Protein KRI1 homolog (CG5645) in Drosophila melanogaster

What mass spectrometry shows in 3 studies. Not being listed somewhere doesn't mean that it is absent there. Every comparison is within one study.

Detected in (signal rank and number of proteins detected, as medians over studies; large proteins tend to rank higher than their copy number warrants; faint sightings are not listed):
* S2R+ cells  no. 2900 of 4300 (1 study)

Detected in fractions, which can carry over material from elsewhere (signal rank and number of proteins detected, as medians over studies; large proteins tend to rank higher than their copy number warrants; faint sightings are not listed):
* L2-4 cells, final pellet  no. 640 of 3300 (1 study)

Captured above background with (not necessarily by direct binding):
* oligo-dT polyA+ RNA pull-downs from Drosophila S2 cells | UV crosslinked vs non-crosslinked | quantified only in UV (n=3)
* oligo-dT polyA+ RNA pull-downs from Drosophila S2 cells | formaldehyde crosslinked vs non-crosslinked | 14x (n=3)